# Fructose 6-phosphate

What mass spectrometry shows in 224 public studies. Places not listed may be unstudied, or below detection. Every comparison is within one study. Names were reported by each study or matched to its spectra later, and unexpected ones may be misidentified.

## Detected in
liver (Mus musculus)	22 studies
blood serum (Mus musculus)	8 studies
cultured cells (Escherichia coli)	7 studies
blood plasma (Mus musculus)	6 studies
lung (Mus musculus)	6 studies
heart (Mus musculus)	6 studies
infected red blood cells (Plasmodium falciparum with Homo sapiens)	6 studies
cultured cells (Saccharomyces cerevisiae)	6 studies
kidney (Mus musculus)	5 studies
gastrocnemius muscle (Mus musculus)	5 studies
liver (Rattus norvegicus)	5 studies
liver (Homo sapiens)	4 studies
skeletal muscle (Mus musculus)	4 studies
cultured cells (Synechococcus elongatus)	4 studies
left ventricle (Homo sapiens)	3 studies
blood plasma (Homo sapiens)	3 studies
red blood cells (Homo sapiens)	3 studies
feces (Homo sapiens)	3 studies
leaf (Lactuca sativa)	3 studies
cecal contents (Mus musculus)	3 studies
feces (Mus musculus)	3 studies
brain (Mus musculus)	3 studies
heart (Rattus norvegicus)	3 studies
shoot (Arabidopsis thaliana)	2 studies
leaf (Arabidopsis thaliana)	2 studies
skeletal muscle (Bos taurus)	2 studies
saliva (Homo sapiens)	2 studies
PC-3 cells (Homo sapiens)	2 studies
right ventricle (Homo sapiens)	2 studies
HEK293 cells (Homo sapiens)	2 studies
MDA-MB-231 cells (Homo sapiens)	2 studies
bone marrow-derived macrophages (Mus musculus)	2 studies
brown adipose tissue (Mus musculus)	2 studies
retina (Mus musculus)	2 studies
3T3-L1 cells (Mus musculus)	2 studies
frontal cortex (Mus musculus)	2 studies
blood plasma (Rattus norvegicus)	2 studies
sea ice (microbial community)	2 studies
cultured cells (Acinetobacter johnsonii)	1 study
cultured cells (Acinetobacter radioresistens)	1 study
seedling (Arabidopsis thaliana)	1 study
inflorescence (Arabidopsis thaliana)	1 study
root (Arabidopsis thaliana)	1 study
cultured cells (Auxenochlorella protothecoides)	1 study
merozoites (Babesia divergens)	1 study
blood plasma (Bos taurus)	1 study
uterine fluid (Bos taurus)	1 study
hypocotyl explant (Brassica napus)	1 study
whole animal (Caenorhabditis elegans)	1 study
L1 larva (Caenorhabditis elegans)	1 study
biceps femoris muscle (Canis lupus familiaris)	1 study
long digital extensor muscle (Canis lupus familiaris)	1 study
larva (Danio rerio)	1 study
liver (Danio rerio)	1 study
whole body (Drosophila melanogaster)	1 study
head (Drosophila melanogaster)	1 study
fruit (Fragaria x ananassa)	1 study
MDA-MB-468 cells (Homo sapiens)	1 study
scalp (Homo sapiens)	1 study
prostate (Homo sapiens)	1 study
HepG2 cells (Homo sapiens)	1 study
K562 cells (Homo sapiens)	1 study
8988T cells (Homo sapiens)	1 study
blood platelets (Homo sapiens)	1 study
urine (Homo sapiens)	1 study
HK-2 cells (Homo sapiens)	1 study
786-O cells (Homo sapiens)	1 study
786-M1A cells (Homo sapiens)	1 study
786-M2A cells (Homo sapiens)	1 study
HOG cells (Homo sapiens)	1 study
monocyte-derived macrophages (Homo sapiens)	1 study
monocyte-derived macrophages (Homo sapiens with Leishmania donovani)	1 study
midbrain organoids (Homo sapiens)	1 study
neutrophils (Homo sapiens)	1 study
UOK262 cells (Homo sapiens)	1 study
cerebellum (Homo sapiens)	1 study
inferior temporal gyrus (Homo sapiens)	1 study
prostate tumor xenograft (Homo sapiens with Mus musculus)	1 study
SGBS cells (Homo sapiens)	1 study
SGBS adipocytes (Homo sapiens)	1 study
blood serum (Homo sapiens)	1 study
colorectal cancer cells (Homo sapiens)	1 study
rectal tumor (Homo sapiens)	1 study
KURAMOCHI cells (Homo sapiens)	1 study
primary tumor (Homo sapiens)	1 study
metastatic tumor (Homo sapiens)	1 study
skin-derived cells (Homo sapiens)	1 study
U2OS cells (Homo sapiens)	1 study
lymphoblastoid cells (Homo sapiens)	1 study
lung tumor (Homo sapiens)	1 study
A549 cells (Homo sapiens)	1 study
MIA PaCa-2 cells (Homo sapiens)	1 study
red blood cells (Homo sapiens with Plasmodium falciparum)	1 study
CAL-51 cells (Homo sapiens)	1 study
natural killer cells (Homo sapiens)	1 study
IMR-90 cells (Homo sapiens)	1 study
A-498 cells (Homo sapiens)	1 study
UMRC-2 cells (Homo sapiens)	1 study
UMRC-6 cells (Homo sapiens)	1 study
right atrium (Homo sapiens)	1 study
lymphoblastoid cell lines (Homo sapiens)	1 study
neural progenitor cells (Homo sapiens)	1 study
iPSC-derived forebrain neurons (Homo sapiens)	1 study
iPSC-derived forebrain excitatory neurons (Homo sapiens)	1 study
glioma stem cells (Homo sapiens)	1 study
embryo (Hordeum vulgare)	1 study
seed (Lens culinaris)	1 study
pupa (Megachile rotundata)	1 study
cecal contents (Mesocricetus auratus)	1 study
juvenile (Metacarcinus magister)	1 study
cultured cells (Mortierella alpina)	1 study
hindbrain (Mus musculus)	1 study
feces (Mus musculus with Bacteroides acidifaciens)	1 study
feces (Mus musculus with Clostridia)	1 study
blood serum (Mus musculus with Pseudomonas aeruginosa)	1 study
kidney cortex (Mus musculus)	1 study
quadriceps muscle (Mus musculus)	1 study
intestinal organoids (Mus musculus)	1 study
podocytes (Mus musculus)	1 study
stress erythroid progenitors (Mus musculus)	1 study
spleen (Mus musculus)	1 study
hematopoietic stem and progenitor cells (Mus musculus)	1 study
Fh1fl/fl cells (Mus musculus)	1 study
Fh1-/- cells (Mus musculus)	1 study
kidney epithelial cells (Mus musculus)	1 study
heart ventricle (Mus musculus)	1 study
subcutaneous adipose tissue (Mus musculus)	1 study
CD8+ T cells (Mus musculus)	1 study
hippocampus (Mus musculus)	1 study
cortex (Mus musculus)	1 study
dorsal vagal complex (Mus musculus)	1 study
dorsal root ganglion (Mus musculus)	1 study
HY19636 cells (Mus musculus)	1 study
peritoneal macrophages (Mus musculus)	1 study
peritoneal macrophages (Mus musculus with Salmonella enterica)	1 study
feces (Mus musculus with Limosilactobacillus reuteri)	1 study
urine (Mus musculus)	1 study
lung tumor-derived cell lines (Mus musculus)	1 study
MPNST cell lines (Mus musculus)	1 study
natural killer cells (Mus musculus)	1 study
astrocytes (Mus musculus)	1 study
small cell lung cancer cells (Mus musculus)	1 study
colon (Mus musculus)	1 study
leaf (Nicotiana tabacum)	1 study
leaf (Nicotiana tabacum with Cucumber mosaic virus)	1 study
cultured cells (Nitzschia lecointei)	1 study
leaf (Ocimum basilicum)	1 study
skeletal muscle (Oryctolagus cuniculus)	1 study
leaf (Oryza sativa)	1 study
grain (Oryza sativa)	1 study
fruit (Phoenix dactylifera)	1 study
leaf (Populus tremula x Populus tremuloides)	1 study
cultured cells (Porphyromonas gingivalis)	1 study
cultured cells (Prochlorococcus marinus)	1 study
cultured cells (Prochlorococcus marinus with Prochlorococcus phage P-SSP7)	1 study
brain (Rattus norvegicus)	1 study
duodenum (Rattus norvegicus)	1 study
ileum (Rattus norvegicus)	1 study
blood serum (Rattus norvegicus)	1 study
esophageal epithelium (Rattus norvegicus)	1 study
gastrocnemius muscle (Rattus norvegicus)	1 study
kidney (Rattus norvegicus)	1 study
lung (Rattus norvegicus)	1 study
brown adipose tissue (Rattus norvegicus)	1 study
white adipose tissue (Rattus norvegicus)	1 study
right atrium (Rattus norvegicus)	1 study
bone mesenchymal stem cells (Rattus norvegicus)	1 study
cultured cells (Salmonella enterica)	1 study
ovary (Solanum lycopersicum)	1 study
fruit (Solanum lycopersicum)	1 study
cultured cells (Staphylococcus aureus)	1 study
cultured cells (Streptococcus gordonii)	1 study
cultured cells (Streptococcus mutans)	1 study
liver (Sus scrofa)	1 study
root (Thesium chinense)	1 study
haustorium (Thesium chinense)	1 study
cultured cells (Trypanosoma brucei brucei)	1 study
seed (Vigna unguiculata)	1 study
leaf (Zea mays)	1 study
leaf (Zea mays with Cochliobolus heterostrophus)	1 study
small intestine contents (microbial community with Mus musculus)	1 study
cecal contents (microbial community with Mus musculus)	1 study
cecal microbiota (microbial community)	1 study
feces (microbial community with Mus musculus)	1 study
seawater (microbial community)	1 study
cultured cells (microbial community)	1 study
oceanic water column (microbial community)	1 study

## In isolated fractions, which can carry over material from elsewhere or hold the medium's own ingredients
cultured cells, culture medium (Acinetobacter johnsonii)	1 study
cultured cells, culture medium (Acinetobacter radioresistens)	1 study
cultured cells, culture medium (Escherichia coli)	1 study
cardiac fibroblasts, culture medium (Homo sapiens)	1 study
erythrocyte culture medium, culture medium (Homo sapiens)	1 study
erythrocyte culture medium, culture medium (Homo sapiens with Babesia divergens)	1 study
heart interstitial fluid, interstitial fluid (Mus musculus)	1 study
kidney interstitial fluid, interstitial fluid (Mus musculus)	1 study
liver interstitial fluid, interstitial fluid (Mus musculus)	1 study
culture medium (Mus musculus)	1 study

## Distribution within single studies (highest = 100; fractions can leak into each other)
Mus musculus: liver 100, kidney 31, heart 25, lung 12
Mus musculus: liver interstitial fluid interstitial fluid 100, kidney interstitial fluid interstitial fluid 27, heart interstitial fluid interstitial fluid 6, lung interstitial fluid interstitial fluid 3

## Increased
day 7 of differentiation vs day 0, control siRNA, in mouse 3T3-L1 cells: 3.4x (n=3)
dimethyl-α-KG vs none, Idh3b siRNA, day 7 of differentiation, in mouse 3T3-L1 cells: 1.5x (n=3)
mild COVID-19 vs SARS-CoV-2 negative, in serum of patients tested for SARS-CoV-2: 2.5x (n=17)
moderate COVID-19 vs SARS-CoV-2 negative, in serum of patients tested for SARS-CoV-2: 3.3x (n=15)
severe COVID-19 vs SARS-CoV-2 negative, in serum of patients tested for SARS-CoV-2: 2x (n=15)
LPS (24 h) vs untreated, in wild type, in mouse bone marrow-derived macrophages: 3.5x (n=5)
LPS (24 h) vs untreated, in Nos2 knockout, in mouse bone marrow-derived macrophages: 3.8x (n=5)
HIP human amylin transgenic vs wild type, in brain of 1-year-old rats: 2.5x (n=10)
GOT1 knockout vs wild type, activated for 24 h, in OT-I CD8+ T cells from mouse spleen and lymph nodes, activated in culture with anti-CD3 and anti-CD28: 4.1x (n=3)
decapitation and cryopreservation vs focused microwave fixation, in cortex of mice: 6x (n=3)
1% CO2 vs ambient CO2, in Synechococcus elongatus PCC 11802 cells grown in shake flasks: 3.6x (n=3)
rapamycin vs DMSO, wild-type, in Saccharomyces cerevisiae cells grown in YPAD medium: 1.9x (n=4)
ccpA mutant vs wild type, 3 h, in Staphylococcus aureus UAMS-1 cells grown in TSB with 14 mM glucose: 2.4x (n=3)
Babesia divergens infection vs uninfected, in culture supernatant of human A+ erythrocyte cultures: 21x (n=5)
Fh1 knockout vs Fh1fl/fl, both with non-targeting siRNA, in mouse Fh1-/- kidney-derived cell clones CL1 and CL19 vs mouse Fh1fl/fl kidney-derived cells: 2.1x (n=5)
TRAP1 knockout vs wild type, both DMSO-treated, in human HEK293 cells: 2.8x (n=3)
decapitation and cryopreservation vs focused microwave fixation, in hippocampus of mice: 4.8x (n=3)
metformin 25 mg/kg oral vs saline, in ileum of adult male rats fasted for 24 h: 4.2x (n=4)
10 mM fructose (24 h) vs control, in mouse intestinal organoids cultured in IntestiCult medium: 5.2x (n=3)
fragile X syndrome vs isogenic control, in human iPSC-derived forebrain excitatory neurons after 4 weeks of maturation: 3.9x (n=3)
drought for 14 days vs well-watered, wild type, in rosette leaves of 3-week-old Arabidopsis thaliana Col-0 (DR5 line) plants: 1.7x (n=5)
drought for 14 days vs well-watered, hda6 mutant, in rosette leaves of 3-week-old Arabidopsis thaliana Col-0 (DR5 line) plants: 1.6x (n=4)
CDAHFD for 1 week vs standard chow diet, in liver of adult male C57BL/6J mice: 14x (n=6)
CDAHFD for 4 weeks vs standard chow diet, in liver of adult male C57BL/6J mice: 9.2x (n=6)
CDAHFD for 8 weeks vs standard chow diet, in liver of adult male C57BL/6J mice: 19x (n=6)
CDAHFD for 12 weeks vs standard chow diet, in liver of adult male C57BL/6J mice: 13x (n=6)
streptozotocin-induced diabetes vs non-diabetic, both on normal control diet, in liver of adult male C57BL/6J mice fasted 16 h and then fed a liquid diet: 1.6x (n=8)
high-fat diet vs normal chow diet, in liver of adult male and female C57BL/6J mice: 1.9x (n=39)
Pgc1-alpha overexpression vs Tug1 knockdown alone, in differentiated mouse podocyte cell line cells: 2.5x (n=3)
red-eye pupae vs prepupae, in whole pupae of the alfalfa leafcutting bee Megachile rotundata: 1.9x (n=20)
melanized pupae vs red-eye pupae, in whole pupae of the alfalfa leafcutting bee Megachile rotundata: 1.6x (n=20)
insulin pre-perfusion before ischemia and reperfusion vs ischemia and reperfusion without insulin, in right atrial tissue of ex vivo Langendorff-perfused rat hearts: 12x (n=3)
soaked 5 h vs control (unsoaked) seeds, in seeds of cowpea (Vigna unguiculata): 32x (n=3)
early imbibition at 25°C (12 h) vs dry seeds, in seeds of Lens culinaris cv. Anicia: 920000x (n=3)
early imbibition at 30°C (8 h) vs dry seeds, in seeds of Lens culinaris cv. Anicia: 850000x (n=3)
day 12 vs day 0 of adipogenic differentiation, in human SGBS cells during adipogenic differentiation: 6x (n=6)
rosiglitazone vs untreated differentiation, in human SGBS cells differentiated in culture into adipocytes: 9.4x (n=4)
mto1 mutant vs wild type, in aerial parts of 18-day-old Arabidopsis thaliana Col-0 plants grown on MS medium: 1.9x (n=13)
8 Gy irradiation vs not irradiated, both saline-infused, in spleen of mice: 2.2x (n=4)
11 Gy irradiation vs not irradiated, both saline-infused, in spleen of mice: 1.8x (n=4)
11 Gy irradiation vs not irradiated, both iron-infused, in spleen of mice: 2.8x (n=5)
AP20187 24 h vs vehicle, wild-type ATF4, in human U2OS osteosarcoma cells with AP20187-dimerizable PERK: 1.9x (n=3)
AP20187 4 h vs vehicle, wild-type ATF4, in human U2OS osteosarcoma cells with AP20187-dimerizable PERK: 1.6x (n=3)
AP20187 8 h vs vehicle, wild-type ATF4, in human U2OS osteosarcoma cells with AP20187-dimerizable PERK: 1.6x (n=3)
AP20187 24 h vs vehicle, ATF4 knockout, in human U2OS osteosarcoma cells with AP20187-dimerizable PERK: 2.4x (n=3)
feeding at ZT9-15 vs feeding at ZT21-3, collected at ZT24, in bodies of adult Drosophila melanogaster flies with heads removed: 1.6x (n=6)

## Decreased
Idh3b siRNA vs control siRNA, day 7 of differentiation, in mouse 3T3-L1 cells: 2.1x (n=3)
IL-1α plus S3QEL1.2 vs IL-1α alone, in primary astrocytes cultured from cortex and hippocampus of postnatal wild-type mice: 1.6x (n=4)
albiflorin vs saline, in chronically stressed rats, in plasma of adult male Sprague-Dawley rats: 1.7x (n=8)
cachectic vs non-cachectic C26 tumor, both on isocaloric feeding, in serum of adult male CD2F1 mice bearing C26 colon carcinoma tumors: 2.8x (n=10)
BPTES@MNT-coated titanium vs plain titanium, in primary bone mesenchymal stem cells of young male rats cultured on titanium substrates: 2.2x (n=3)
BPTES@MNT/PGA-coated titanium vs plain titanium, in primary bone mesenchymal stem cells of young male rats cultured on titanium substrates: 2x (n=3)
high-fat diet (placebo water) vs chow diet, in cecal contents of 129S1/SvImJ mice: 33x (n=4)
ridA knockout vs wild type, in Salmonella enterica serovar Typhimurium cells grown in M9 minimal medium: 2.3x (n=6)
VISA mutant 2 vs parent strain MM66, in cells of Staphylococcus aureus hVISA strain MM66: 5.6x (n=3)
VISA mutant 3 vs parent strain MM66, in cells of Staphylococcus aureus hVISA strain MM66: 2.7x (n=3)
MIPS15 (1 µM, 5 h) vs DMSO, in cultured bloodstream-form Trypanosoma brucei brucei strain 427 cells: 2x (n=4)
4 °C vs -1 °C, at salinity 32, in axenic cultures of the Antarctic sea-ice diatom Nitzschia lecointei: 2.5x (n=3)
4 °C vs -1 °C, at salinity 40, in axenic cultures of the Antarctic sea-ice diatom Nitzschia lecointei: 1.5x (n=3)
high-dose P-SSP7 infection vs no virus, 36 h, in non-axenic Prochlorococcus MED4 cultures with associated heterotrophic bacteria: 3.9x (n=3)
streptozotocin-induced type 1 diabetes vs vehicle, in dorsal vagal complex of microwave-fixed adult mice: 1.7x (n=8)
3% DSS vs PBS control, in feces of 8-week-old male C57BL/6 mice: 19x (n=6)
7 days hindlimb immobilization vs control, in gastrocnemius muscle of 11-week-old male C57BL/6J mice: 3.9x (n=4)
FoxO1 transgenic vs wild type, in gastrocnemius muscle of 11-week-old male C57BL/6J mice: 1.8x (n=4)
CHCHD10 S55L mutant vs wild type at 225 days, in heart tissue of mice: 2.1x (n=5)
BAY 2402234 vs DMSO, in empty-vector cells, in human HOG oligodendroglioma cells expressing empty vector: 1.7x (n=8)
BAY 2402234 vs DMSO, in IDH1 R132H cells, in human HOG oligodendroglioma cells expressing IDH1 R132H: 1.6x (n=8)
DRP-104 vs untreated, in HY19636 mouse pancreatic ductal adenocarcinoma cells: 1.8x (n=3)
P. falciparum-infected vs uninfected red blood cells, both untreated, in magnetically purified Plasmodium falciparum 3D7 trophozoite-infected human red blood cells vs uninfected human red blood cells: 9.3x (n=3, technical repeats)
6Pgd knockdown vs empty vector control, in J774A.1 mouse macrophage cells: 2.1x (n=5)
1000 nM methotrexate (24 h) vs vehicle, in human K562 cells: 1.7x (n=10)
blue LED (470 nm) vs white fluorescent light, 1 day at 300 µmol/(m2 s), in third leaf of red leaf lettuce (cv. Banchu Red Fire) seedlings grown hydroponically: 1.5x (n=4)
24 h fasted vs fed, both saline-treated, in liver of adult male C57BL/6J mice: 4.4x (n=4)
bleomycin vs PBS, in lungs of adult C57BL/6 mice: 3.1x (n=5)
once-weekly prednisone vs vehicle, in quadriceps muscle of 6-month-old male DBA/2J-mdx mice: 5.7x (n=3)
Babesia divergens infection vs uninfected, in human A+ erythrocyte cultures (pellets): 29x (n=4)
25 min ischemia with 30 min reperfusion vs non-ischemic control, in right atrial tissue of ex vivo Langendorff-perfused rat hearts: 7.6x (n=3)
germinated 24 h (30 °C, 6 h light, 110% water) vs soaked 5 h, in seeds of cowpea (Vigna unguiculata): 2.3x (n=3)
35 °C vs 25 °C germination, both 12 h light and 140% water, in seeds of cowpea (Vigna unguiculata): 1.6x (n=3)
day 3 vs day 0 of adipogenic differentiation, in human SGBS cells during adipogenic differentiation: 19x (n=6)
day 6 vs day 0 of adipogenic differentiation, in human SGBS cells during adipogenic differentiation: 2.6x (n=6)
ASCL1-high neuroendocrine floaters vs ASCL1-low non-neuroendocrine stickers, in small cell lung cancer cells derived from Rb1/Trp53 floxed (RP) mouse tumours: 2.5x (n=10)
cows with metritis vs matched cows without metritis, on the day of metritis diagnosis, in uterine fluid of Holstein dairy cows: 2.6x (n=52)
high-fat diet (cornmeal + 15% coconut oil) vs non-fat cornmeal diet, in bodies of adult Drosophila melanogaster flies: 3.8x (n=24)

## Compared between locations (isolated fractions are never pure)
kidney vs heart interstitial fluid, in Mus musculus interstitial fluid: 2.9x higher (n=8)
liver vs heart, in Mus musculus: 2.9x higher (n=8)
liver vs heart interstitial fluid, in Mus musculus interstitial fluid: 9.1x higher (n=8)